Pprc1 Peroxisome proliferator-activated receptor gamma coactivator-related protein 1 in Mus musculus

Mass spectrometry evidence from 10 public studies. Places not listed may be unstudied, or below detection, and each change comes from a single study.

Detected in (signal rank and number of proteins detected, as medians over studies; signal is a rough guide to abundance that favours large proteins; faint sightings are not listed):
* cortical GFP-negative cells	no. 1700 of 4700 (1 study)
* pluripotent stem cells	no. 4700 of 7000 (1 study)
* CD8+ T cells	no. 5200 of 7900 (1 study)

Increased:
* primary B cells from mouse lymph nodes | activated vs naive | quantified only in Activated control (n=3)
* CD19+ B cells sorted from lymph nodes of adult C57BL/6 mice | LPS and IL-4 (24 h) vs naive | quantified only in LPS + IL-4 (n=3)
* CD8+ T cells from wild-type mice | CD3/CD28 stimulation for 48 h vs not stimulated, Foxk1 knockout | 3.9x (n=4)

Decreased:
* subcellular fractions of mouse Ba/F3 cells expressing FLT3-ITD in the juxtamembrane domain | midostaurin (100 nM, 24 h) vs untreated | quantified only in JMD F2 untreated (n=3)
* mouse embryonic fibroblasts with wild-type eIF2α (S/S) | 200 nM halofuginone (5 h) vs untreated, in eIF2α S/S cells | 1.6x (n=2)
* mouse embryonic fibroblasts with non-phosphorylatable eIF2α (S51A, A/A) | 200 nM halofuginone (5 h) vs untreated, in eIF2α A/A cells | 2x (n=2)
* chromatin purified by SPACE from 46C mouse embryonic stem cells | 2i + LIF medium vs serum + LIF medium | 1.7x (n=2)

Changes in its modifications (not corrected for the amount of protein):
* S1059 phosphorylation (Q6NZN1): ULK1/ULK2 double knockout mouse embryonic fibroblasts | HBSS starvation (1 h) vs fed DMEM, in ULK1-re-expressing cells | 3.9x lower (n=5)
* S1393 phosphorylation (Q6NZN1): Erk1-knockout, Erk2-null mouse embryonic stem cells expressing analogue-sensitive Erk2 Q103A and inducible cRAF-ErT2 | 4OHT induction of cRAF-ErT2 (2 h) vs non-induced, both with DMSO | 1.4x lower (n=3)
* S541 phosphorylation (Q6NZN1): ULK1/ULK2 double knockout mouse embryonic fibroblasts | HBSS starvation (1 h) vs fed DMEM, in ULK1-re-expressing cells | 1.6x lower (n=5)
* S800 phosphorylation (Q6NZN1): ULK1/ULK2 double knockout mouse embryonic fibroblasts | HBSS starvation (1 h) vs fed DMEM, in ULK1-re-expressing cells | 2.7x lower (n=5)